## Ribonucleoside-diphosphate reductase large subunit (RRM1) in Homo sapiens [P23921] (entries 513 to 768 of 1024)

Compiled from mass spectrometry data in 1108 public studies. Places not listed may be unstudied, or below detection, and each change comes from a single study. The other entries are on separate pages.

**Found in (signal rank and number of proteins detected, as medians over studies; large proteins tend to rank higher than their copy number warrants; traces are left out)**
  myoblasts  #1500 of 2700 (2 studies, 700 to 2400)
  OE19 cells  #1700 of 3200 (1 study)
  tonsil  #2100 of 5000 (1 study)
  HEL cells  #2200 of 5500 (1 study)
  SU.86.86 cells  #2700 of 7900 (1 study)
  HCT-15 cells  #2300 of 5900 (2 studies, 820 to 3800)
  HK-2 cells (Homo sapiens with Severe acute respiratory syndrome coronavirus 2)  #2000 of 4300 (1 study)
  iPSC-derived midbrain dopaminergic neurons  #2500 of 6800 (2 studies, 2000 to 3000)
  stem cell-derived islets  #2100 of 4700 (1 study)
  fibroblasts (Homo sapiens with Human betaherpesvirus 5)  #2500 of 6900 (1 study)
  leukemic stem/progenitor cells  #2700 of 7800 (1 study)
  SK-N-SH cells (Homo sapiens with Japanese encephalitis virus)  #1800 of 3200 (1 study)
  skull  #2200 of 5100 (1 study)
  proximal tubular epithelial cells  #2500 of 6400 (1 study)
  Capan-2 cells  #1500 of 2400 (3 studies, 1400 to 1700)
  ABC-1 cells  #1800 of 3300 (1 study)
  liver endothelial cells  #2900 of 8400 (1 study)
  head and neck squamous cell carcinoma tumor  #3100 of 9200 (1 study)
  cardiac organoids  #2300 of 5200 (2 studies)
  kidney organoids  #2000 of 3800 (2 studies, 1400 to 2600)
  SK-N-SH cells (Homo sapiens with West Nile virus)  #1800 of 3200 (1 study)
  peripheral blood AML blasts  #2400 of 5500 (1 study)
  neurons  #2500 of 5800 (1 study)
  coronary artery endothelial cells  #2300 of 4700 (3 studies, 1300 to 2800)
  blood neutrophils  #2400 of 5000 (1 study)
  SK-HEP-1 cells  #2000 of 3600 (1 study)
  peripheral blood leukemia cells  #2500 of 5600 (3 studies, 2300 to 2600)
  epithelial cells  #1800 of 2900 (1 study)
  lung adenocarcinoma cells  #2900 of 7100 (2 studies, 1000 to 4700)
  BeWo b30 cells  #2200 of 4000 (1 study)
  SeAx cells  #2000 of 3500 (1 study)
  Tig120 fibroblasts  #2000 of 3500 (1 study)
  blastocyst  #2600 of 5800 (1 study)
  thymus  #1900 of 3100 (1 study)
  diffuse intrinsic pontine glioma cells  #1800 of 2600 (1 study)
  blood  #2100 of 3400 (1 study)
  cardiac microtissues  #1900 of 2800 (1 study)
  tumor  #2800 of 6200 (1 study)
  synovial membrane  #3000 of 7000 (1 study)
  bone marrow plasma cells  #2800 of 5900 (1 study)
  internal thoracic artery endothelial cells  #2000 of 3000 (1 study)
  UPMM2 cells  #2000 of 3000 (1 study)
  Calu-3 cells  #3200 of 7400 (2 studies, 1300 to 5000)
  endothelial colony forming cells  #3400 of 8300 (1 study)
  LGG275 astrocytoma cells  #2700 of 5300 (1 study)
  low-grade serous ovarian carcinoma cell lines  #2700 of 5500 (1 study)
  2-cell embryo  #2900 of 6100 (1 study)
  blood outgrowth endothelial cells  #3400 of 8300 (1 study)
  olfactory neuroepithelial cells  #2000 of 2900 (1 study)
  CuFi-5 cells  #2300 of 3700 (1 study)
  skin  #2700 of 5000 (4 studies, 2000 to 3200)
  lung tumor  #3100 of 6600 (3 studies, 2100 to 4100)
  sperm  #2700 of 5000 (3 studies, 2100 to 2700)
  VL-17A cells  #3000 of 6100 (1 study)
  colon mucosa  #2700 of 4900 (1 study)
  coronary artery smooth muscle cells  #2500 of 4000 (1 study)
  iPSC-derived microglia  #3200 of 6700 (2 studies, 2200 to 4200)
  EBC-1 cells  #3300 of 7100 (1 study)
  JHOC-5 cells  #3200 of 6900 (2 studies, 2200 to 4200)
  iPSC-derived endothelial cells  #3200 of 6700 (1 study)
  pancreatic tumor  #3600 of 8200 (2 studies, 2900 to 4200)
  ovarian tumor  #3400 of 7300 (3 studies, 2700 to 3500)
  intestinal epithelial cell monolayers  #2900 of 5500 (1 study)
  limbal epithelial stem cells  #2500 of 4100 (1 study)
  breast  #3300 of 6600 (2 studies, 2200 to 4300)
  iPSC-derived dopaminergic neurons  #3800 of 8800 (1 study)
  bone marrow  #2500 of 3800 (2 studies, 1200 to 3800)
  peripheral blood mononuclear cells  #3100 of 5900 (3 studies, 2400 to 3600)
  transplanted colon organoids  #2800 of 4700 (1 study)
  oral squamous cell carcinoma  #2800 of 4600 (1 study)
  THP-1 macrophages  #3100 of 5500 (5 studies, 1900 to 3800)
  NCI-H23 cells  #3100 of 5400 (2 studies, 1200 to 4900)
  bronchial epithelial cells  #2900 of 4600 (2 studies, 1900 to 3800)
  induced hepatocytes  #3300 of 5900 (1 study)
  iPSC-derived macrophages  #3600 of 7200 (2 studies, 3500 to 3700)
  brain  #3200 of 5700 (2 studies, 3200 to 3300)
  hepatic stellate cells  #3500 of 6400 (1 study)
  metastatic pancreatic ductal adenocarcinoma tumor  #3700 of 7000 (1 study)
  bone marrow mesenchymal stromal cells  #3400 of 5800 (1 study)
  germinal vesicle oocytes  #3500 of 6000 (1 study)
  KMS-34 cells  #3100 of 4700 (1 study)
  HMy2.C1R cells  #4000 of 7700 (1 study)
  left ventricle  #3700 of 6700 (2 studies, 3600 to 3900)
  AML blasts  #3500 of 5800 (2 studies, 2600 to 4400)
  CaOV3 cells  #3300 of 5000 (1 study)
  synovial fibroblasts  #3600 of 6000 (1 study)
  pancreatic neuroendocrine neoplasm  #3900 of 7000 (1 study)
  colon goblet cells  #3900 of 6800 (1 study)
  white matter  #4100 of 6900 (1 study)
  liver metastasis  #4200 of 7000 (1 study)
  valve interstitial cells  #4500 of 7600 (1 study)
  hippocampal graft (Homo sapiens with Mus musculus)  #4500 of 7600 (1 study)
  adrenal gland  #4300 of 6900 (2 studies, 3800 to 4900)
  cultured adipocytes  #4100 of 6000 (1 study)
  N/TERT-1 keratinocytes  #4400 of 6900 (1 study)
  pancreas  #4400 of 6400 (1 study)
  microglia  #4700 of 7200 (1 study)
  prefrontal cortex  #5800 of 8500 (1 study)

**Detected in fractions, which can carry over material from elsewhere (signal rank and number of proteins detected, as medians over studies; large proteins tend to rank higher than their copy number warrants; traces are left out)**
  DOK cells, migrasomes  #140 of 2300 (1 study)
  fibroblasts, cytosol (Homo sapiens with Murine respirovirus)  #270 of 5900 (1 study)
  fibroblasts, cytosol  #280 of 6100 (1 study)
  K562 cells, NP-40-soluble fraction  #280 of 5400 (1 study)
  Huh7 cells, cytoplasm  #290 of 5700 (1 study)
  HCT116 cells, cytoplasm  #250 of 2700 (1 study)
  MDA-MB-231 cells, exosomes  #110 of 530 (1 study)
  HEK293 cells, cytosol  #240 of 2200 (2 studies, 220 to 260)
  HIPEC cells, extracellular vesicles (Homo sapiens with Human betaherpesvirus 5)  #250 of 2300 (1 study)
  DiFi cells, extracellular nanoparticles  #200 of 1300 (1 study)
  C-33 A cells, cytoplasm  #270 of 2300 (1 study)
  HIPEC cells, extracellular vesicles  #300 of 2200 (1 study)
  Expi293F cells, extracellular vesicles  #360 of 2900 (1 study)
  HEK293T cells, FUS droplets  #340 of 2400 (1 study)
  LAPC-4 cells, extracellular vesicles  #530 of 5600 (1 study)
  HEK293 cells, soluble fraction  #510 of 4300 (1 study)
  BEAS-2B cells, cytoplasm  #490 of 3800 (1 study)
  HEK293F cells, cytoplasm  #620 of 5700 (1 study)
  Jurkat cells, extracellular vesicles  #470 of 3100 (2 studies, 390 to 550)
  IMR-90 cells, insoluble fraction  #720 of 7300 (1 study)
  HEK293T cells, culture medium  #330 of 1600 (1 study)
  glioblastoma cells, culture medium  #410 of 2300 (1 study)
  MHCCLM3 cells, extracellular vesicles  #330 of 1500 (1 study)
  BLaER1 cells, chromatin  #600 of 4800 (1 study)
  MDA-MB-231 cells, extracellular vesicles  #400 of 2000 (1 study)
  SHEP21N cells, membranes  #520 of 3200 (1 study)
  MOLM-14 cells, extracellular vesicles  #510 of 2800 (1 study)
  HEK293F cells, cytosol  #520 of 2900 (1 study)
  HEK293T cells, microsomes  #780 of 6400 (1 study)
  Huh7 cells, culture medium  #380 of 1400 (1 study)
  fibroblasts, organelles (Homo sapiens with Murine respirovirus)  #820 of 6700 (1 study)
  MHCC97L cells, extracellular vesicles  #390 of 1500 (1 study)
  primary NK cells, extracellular vesicles  #430 of 1700 (1 study)
  fibroblasts, organelles  #870 of 6700 (1 study)
  neuroblastoma xenograft, plasma membrane  #730 of 4500 (1 study)
  pancreatic cancer cell lines, culture medium  #720 of 4100 (1 study)
  IMR-90 cells, soluble fraction  #950 of 7100 (1 study)
  MIHA cells, extracellular vesicles  #480 of 1800 (1 study)
  brain microvascular endothelial cells, extracellular vesicles  #620 of 2900 (1 study)
  AC16 cells, extracellular vesicles  #520 of 2000 (1 study)
  apoptotic bodies, extracellular vesicles  #550 of 2200 (1 study)
  JEG-3 cells, extracellular vesicles (Homo sapiens with Zika virus)  #480 of 1600 (1 study)
  PANC-1 cells, extracellular vesicles  #620 of 2500 (1 study)
  kidney organoids, cellular fraction  #830 of 4100 (1 study)
  KBM-7 cells, chromatin  #770 of 3200 (1 study)
  LNCaP cells, extracellular vesicles  #840 of 3800 (1 study)
  HEK293T cells, extracellular vesicles  #660 of 2300 (4 studies, 600 to 830)
  PNT2 cells, membranes  #760 of 3000 (1 study)
  T128 cells, cell surface  #750 of 2800 (1 study)
  HNSCC cell lines, culture medium  #790 of 3000 (1 study)
  colorectal cancer cell lines, culture medium  #940 of 4100 (1 study)
  fetal cortex cerebroids, insoluble extracellular matrix fraction  #740 of 2500 (1 study)
  fetal cortex cerebroids, cellular CHAPS-soluble fraction  #790 of 2700 (1 study)
  A549 cells, early endosomes (Homo sapiens with Influenza A virus)  #1300 of 7400 (1 study)
  vascular smooth muscle cells, extracellular vesicles  #970 of 3900 (1 study)
  cancer-associated fibroblasts, culture medium  #1000 of 4100 (1 study)
  HBEC34-KT cells, culture medium  #1200 of 5000 (1 study)
  lung cancer cell lines, culture medium  #1100 of 4100 (1 study)
  A549 cells, late endosomes (Homo sapiens with Influenza A virus)  #1400 of 7200 (1 study)
  naive pluripotent stem cells, chromatin  #1400 of 5600 (1 study)
  HEK293 cells, nucleoplasm  #1200 of 4000 (1 study)
  fibroblasts, nucleus (Homo sapiens with Murine respirovirus)  #1800 of 6600 (1 study)
  fibroblasts, nucleus  #1900 of 6600 (1 study)
  engineered vascular tissue, ECM-enriched extract (guanidine)  #2300 of 7800 (1 study)

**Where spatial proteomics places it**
  cytosol  U2OS cells, NCI-H1568 cells, HEK293 cells, SGBS adipocytes, SGBS preadipocytes, THP-1 cells, iNeurons, iPSC-CMs, A549 cells

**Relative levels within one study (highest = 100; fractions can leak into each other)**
  bone cancer cell lines 100, thyroid cancer cells 76, pleura cancer cell lines 71, haematopoietic and lymphoid cancer cell lines 70, down to biliary tract cancer cell lines 24
  LCC2 cells 100, SK-BR-3 cells 74, HCC1187 cells 59, HCC1954 cells 58, down to HCC70 cells 36
  T47D cells 100, CAL-51 cells 83, BT-20 cells 80, MCF7 cells 69, down to HCC1143 cells 46
  neural progenitor cells 100, induced pluripotent stem cells 70, cortical neurons 25
  RKO cells 100, HT-29 cells 74, induced pluripotent stem cells 49
  Caki-1 cells 100, ECRF24 cells 94, A-498 cells 68, ACHN cells 43, down to Caki-2 cells 7
  KG-1 cells 100, EOL-1 cells 97, PLB-985 cells 95, SKM-1 cells 95, down to NB4 cells 35
  SH-4 cells 100, SK-MEL-1 cells 88, G-361 cells 62, RPMI-7951 cells 58, down to SK-MEL-3 cells 40
  COR-L24 cells 100, TT cells 35, KYSE-270 cells 34, SU.86.86 cells 15
  embryonic stem cells 100, 2102Ep cells 27, foreskin fibroblasts 8
  PNT2 cells membranes 100, SK-BR-3 cells membranes 72
  HFE cells 100, MKN cells 46, NUGC cells 37
  Hep3B cells 100, PH5CH hepatocytes 90, HLF cells 82, HLE cells 79, down to SNU-387 cells 19
  BLM cells 100, SK-MEL-147 cells 79, NCI-H1975 cells 63, NCI-H2030 cells 45, down to SK-MEL-2 cells 21
  Panc 10.05 cells 100, SW1990 cells 57, MIA PaCa-2 cells 55, AsPC-1 cells 52, down to HPAC cells 33
  A549 cells 100, K562 cells 97, MCF7 cells 97, Jurkat cells 76, down to HepG2 cells 6
  PH5CM-LTb1 cells 100, PH5CH-LTm cells 89, Hep3B cells 82, PH5CH cells 73, down to SNU-387 cells 16
  NCI-H1437 cells culture medium 100, NCI-H1975 cells culture medium 46, NCI-H23 cells culture medium 35
  PANC-1 cells 100, PANC-1 and stellate cell co-culture 83
  A2780 cells 100, SK-OV-3 cells 79, ES-2 cells 76, IGROV1 cells 63, down to CaOV3 cells 11
  bone marrow reticulocytes 100, reticulocytes 50, red blood cells 6
  fractions of neural stem cells: cytosol 100, whole 93, nucleus 20
  fractions of MDA-MB-231 cells: small extracellular vesicles 100, blebbisomes 64, motile vesicles 63, large extracellular vesicles 27

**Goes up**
  human 22Rv1 prostate cancer cells vs human RWPE-1 benign prostate epithelial cells; 22Rv1 prostate cancer cells vs benign RWPE-1 cells, both in MEM: 1.6-fold (n=3)
  human 5637 bladder cancer cells; gemcitabine-resistant derivative vs parental line: 25-fold (n=2)
  human 5637 bladder cancer cells; gemcitabine plus cisplatin-resistant derivative vs parental line: 22-fold (n=3)
  adrenal gland tissue from children; adrenocortical tumour vs normal adrenal tissue: 1.5-fold (n=32)
  ascending colon biopsies from pediatric patients; Crohn's disease affected area vs non-affected area: 2.2-fold (n=32)
  primary B cells isolated from human peripheral blood and cultured; EBV infection (2 days) vs uninfected: 1.8-fold (n=3)
  primary B cells isolated from human peripheral blood and cultured; EBV infection (4 days) vs uninfected: 8.2-fold (n=3)
  primary B cells isolated from human peripheral blood and cultured; EBV infection (7 days) vs uninfected: 7.1-fold (n=3)
  primary B cells isolated from human peripheral blood and cultured; EBV infection (14 days) vs uninfected: 6.5-fold (n=3)
  primary B cells isolated from human peripheral blood and cultured; EBV infection (28 days) vs uninfected: 6.7-fold (n=3)
  surgically resected breast tissue from patients with triple-negative breast cancer; triple-negative breast tumor vs matched adjacent non-tumor tissue: 1.5-fold (n=9)
  human C3A hepatocellular carcinoma cells; 3D culture vs 2D culture: 3.3-fold (n=3)
  human clear cell renal cell carcinoma (ccRCC) cell line cells; STBD1 siRNA knockdown vs control siRNA: 2-fold (n=3)
  human cerebral organoids derived from stem cells; day 43 vs day 0 of differentiation: 1.3-fold (n=4)
  primary chronic lymphocytic leukemia B cells from peripheral blood of patients, cultured ex vivo; 96 h after BCR stimulation vs before stimulation: 34-fold (n=6)
  colon tissue from colorectal cancer patients; colorectal cancer tumor vs adjacent normal tissue: 4-fold (n=45)
  human HEK293T cells; MG132 vs DMSO in cysteine-free medium: 3.1-fold (n=4)
  human HEK293T cells; MLN4924 vs DMSO in cysteine-free medium: 2.7-fold (n=4)
  immature hepatocytes (day 16 of differentiation) derived from human embryonic stem cells; HNF4A DNA-binding domain deletion vs wild type, at day 16: 1.5-fold (n=4)
  human hTERT-RPE-1 cells synchronised with palbociclib; 15 h (M/early G1) vs 0 h after release from palbociclib arrest: 1.3-fold (n=2)
  human iPSC-derived NGN2-induced glutamatergic neurons; differentiation time point 10 vs time point 1: 1.9-fold (n=2)
  day-12 induced neurons derived from human H9 embryonic stem cells; ATG12 knockout vs wild type: 1.4-fold (n=3)
  human induced pluripotent stem cells 201B7 vs human dermal fibroblasts HDF1388 in culture; iPSC 201B7 vs parental dermal fibroblasts: 2.1-fold (n=3)
  laser-microdissected inner epidermis (excluding stratum corneum) of human skin biopsies; lesional vs non-lesional skin of psoriasis patients: 2.1-fold (n=8)
  laser-microdissected inner epidermis (excluding stratum corneum) of human skin biopsies; lesional psoriasis skin vs healthy control skin: 2.5-fold (n=8)
  small extracellular vesicles from the supernatant of human iPSC-derived astrocytes; JC polyomavirus infection (day 14) vs mock infection: 7.3-fold (n=4)
  small extracellular vesicles from the supernatant of human iPSC-derived astrocytes; JC polyomavirus infection (day 21) vs mock infection: 31-fold (n=4)
  small extracellular vesicles from the supernatant of human iPSC-derived astrocytes; JC polyomavirus infection (day 28) vs mock infection: 99-fold (n=4)
  human induced pluripotent stem cells differentiated into keratinocytes in culture; passage 0 vs day 17 of differentiation: 2.4-fold (n=5)
  human K029A melanoma cells; pitavastatin plus GGPP vs pitavastatin alone, in BRAF-inhibitor resistant cells: 1.5-fold (n=3)
  lysosomes isolated by Lyso-IP from human K562 CRISPRi cells (total lysosomal extract); ATP6V1E1 knockdown vs non-targeting control: 1.8-fold (n=3)
  human KGN granulosa tumor cells; PUM2 siRNA vs non-targeting siRNA: 1.7-fold (n=3)
  human KU1919 bladder cancer cells; gemcitabine plus cisplatin-resistant derivative vs parental line: 75-fold (n=3)
  liver tissue from patients with hepatocellular carcinoma; hepatocellular carcinoma tumor vs adjacent non-tumor tissue: 3.3-fold (n=124)
  formalin-fixed paraffin-embedded liver tissue from patients with hepatocellular carcinoma; lymphocyte-rich hepatocellular carcinoma vs adjacent normal tissue: 1.6-fold (n=13)
  human LNCaP prostate cancer cells vs human RWPE-1 benign prostate epithelial cells; LNCaP prostate cancer cells vs benign RWPE-1 cells, both in MEM: 1.9-fold (n=3)
  lung tissue of non-small cell lung cancer patients; lung tumor vs normal tumor-adjacent tissue: 1.6-fold (n=25)
  early-stage non-small cell lung cancer tumours; large cell neuroendocrine carcinoma vs adenocarcinoma: 2-fold (n=10)
  laser-microdissected cells from FFPE lymph node tissue of a patient with composite lymphoma; classical Hodgkin lymphoma cells vs germinal centre B cells: 3.1-fold (n=4, technical repeats)
  laser-microdissected cells from FFPE lymph node tissue of a patient with composite lymphoma; classical Hodgkin lymphoma cells vs small lymphocytic lymphoma cells: 3.1-fold (n=4, technical repeats)
  human MCF7 breast cancer cells; long-term estrogen-deprived (LTED) vs parental, both serum-starved and unstimulated: 1.5-fold (n=3)
  human MDA-MB-231 breast cancer cells; Melbourne Medium vs conventional DMEM, both in 2D culture: 2.2-fold (n=4)
  primary human myotubes differentiated in culture from skeletal muscle myoblasts in serum-free medium; IGF1 supplementation vs none, day 5 of differentiation: 1.6-fold (n=4)
  3D neural stem cell spheroids derived from human SBAD2 iPSCs by neural induction vs human SBAD2 induced pluripotent stem cells; day 21 neural stem cells vs day 0 iPSCs: 1.7-fold (n=5)
  human OPM2 multiple myeloma cells; 3 nM carfilzomib (16 h) vs DMSO: 1.7-fold (n=3)
  neurons differentiated from human pluripotent stem cells; fragile X syndrome vs control: 1.6-fold (n=4)
  human PSN1 pancreatic cancer cells; JNJ-64619178 plus indisulam (96 h) vs DMSO: 1.8-fold (n=8)
  human induced pluripotent stem cell-derived retinal pigment epithelium monolayers; 48 h after enzymatic dissociation vs undissociated monolayer: 2.8-fold (n=3)
  human RPE1 cells arrested in G1 with palbociclib; palbociclib alone (enlarged) vs palbociclib plus Torin1 for 6 days: 2.5-fold (n=3)
  human RPE1 cells arrested in G1 with palbociclib; enlarged cells vs contact-inhibited cells, both in palbociclib for 6 days: 2.7-fold (n=3)
  human RT112 bladder cancer cells; gemcitabine-resistant derivative vs parental line: 16-fold (n=3)
  human pluripotent stem cells differentiating into cerebral organoids; 4 days vs 0 min of differentiation: 1.4-fold (n=4)
  human T24 bladder cancer cells; gemcitabine-resistant derivative vs parental line: 17-fold (n=3)
  human T24 bladder cancer cells; gemcitabine plus cisplatin-resistant derivative vs parental line: 22-fold (n=3)
  PMA-differentiated human THP-1 macrophages; MVA infection (12 h) vs mock-infected (12 h): 2.1-fold (n=2)
  PMA-differentiated human THP-1 macrophages; MVA infection with cytosine arabinoside (12 h) vs mock-infected (12 h): 2-fold (n=2)
  human thymus tissue; type B3 thymoma vs type A thymoma: quantified only in thymoma B3 (n=5)
  human TIG-3 diploid fibroblasts and derived cell lines; hTERT and SV40 large and small T immortalization vs parental cells: 2.5-fold (n=4)
  human U251 glioblastoma cells; 10 µM ALGERNON (72 h) vs untreated: 1.9-fold (n=3)
  human U-2 OS osteosarcoma cells; CPSF6 knockdown vs non-silencing control, both at 32 °C: 1.6-fold (n=4)
  chromatin fraction of human U2OS cells; H2O2 (5 min) vs untreated: 2.2-fold (n=4)

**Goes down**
  human 1BR3-hTERT immortalized fibroblasts; 6 Gy irradiation (48 h) vs untreated, in PBRM1 knockout cells: 3.5-fold (n=2)
  human A375 melanoma cells; tunicamycin vs untreated, in parental cells: quantified only in parental untreated (n=3, technical repeats)
  human A375 melanoma cells; vemurafenib (24 h) vs untreated: 1.9-fold (n=3)
  human A549 cells; PR8 wild-type influenza A virus infection vs mock: 1.7-fold (n=6)
  human A549 lung adenocarcinoma cells pre-treated with interferon alpha; RTCB knockout vs non-targeting control, both pre-treated with interferon alpha: 1.9-fold (n=4)
  human A549 lung adenocarcinoma cells; bleomycin (60 ug/mL, 72 h) vs DMSO control: 1.7-fold (n=5)
  human A549 lung carcinoma cells; PRDX6 knockdown vs control siRNA: 2.2-fold (n=3)
  human A549 lung carcinoma cells; PRDX6 knockdown vs control siRNA, both with 4 Gy ionizing radiation: 2.3-fold (n=3)
  human acute myeloid leukemia cells sorted by cell-cycle state; quiescent (G0) vs cycling (G1): 1.6-fold (n=3)